## Schizosaccharomyces pombe mmf2 – Protein mmf2, mitochondrial

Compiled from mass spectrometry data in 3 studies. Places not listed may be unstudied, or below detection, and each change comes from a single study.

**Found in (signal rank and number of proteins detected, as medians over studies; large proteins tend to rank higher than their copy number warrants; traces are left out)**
cultured cells: rank 630 of 1800 (2 studies, 62 to 1200)

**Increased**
phosphate-free medium for 4 h vs before starvation [Schizosaccharomyces pombe whole-cell lysates]: 7.6×
phosphate-free medium for 8 h vs before starvation [Schizosaccharomyces pombe whole-cell lysates]: 6.5×
phosphate-free medium for 12 h vs before starvation [Schizosaccharomyces pombe whole-cell lysates]: 4.8×
phosphate-free medium for 24 h vs before starvation [Schizosaccharomyces pombe whole-cell lysates]: 2.9×

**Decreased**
thiamine (6 h, slp1 repression) vs 0 h [fission yeast p41-nmt1:slp1 cells grown in EMM]: 1.6× (n=4)